PF3D7_0920800, Inosine-5'-monophosphate dehydrogenase in Plasmodium falciparum

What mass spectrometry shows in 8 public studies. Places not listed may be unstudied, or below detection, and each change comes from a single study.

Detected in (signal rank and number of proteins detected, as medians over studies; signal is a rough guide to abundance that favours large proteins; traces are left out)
asexual blood stage (Plasmodium falciparum with Homo sapiens)  rank 310 of 5900 (1 study)
cultured cells (Plasmodium falciparum with Homo sapiens)  rank 200 of 2500 (1 study)
cultured cells  rank 380 of 3500 (3 studies, 200 to 450)
gametocytes  rank 590 of 4300 (1 study)
stage V gametocytes  rank 470 of 2300 (1 study)

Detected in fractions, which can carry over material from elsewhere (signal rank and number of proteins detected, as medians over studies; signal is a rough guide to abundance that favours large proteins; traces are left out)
gametocytes, 25-35% sucrose fraction  rank 420 of 1600 (1 study)

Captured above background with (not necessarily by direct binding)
rapalog vs no rapalog (C-terminal miniTurbo), in streptavidin pull-downs from asynchronous blood-stage Plasmodium falciparum parasites with endogenously tagged AP4 mu subunit and C-terminally fused miniTurbo: 2.5× (n=2)
rapalog vs no rapalog (N-terminal miniTurbo), in streptavidin pull-downs from asynchronous blood-stage Plasmodium falciparum parasites with endogenously tagged AP4 mu subunit and N-terminally fused miniTurbo: 3.4× (n=2)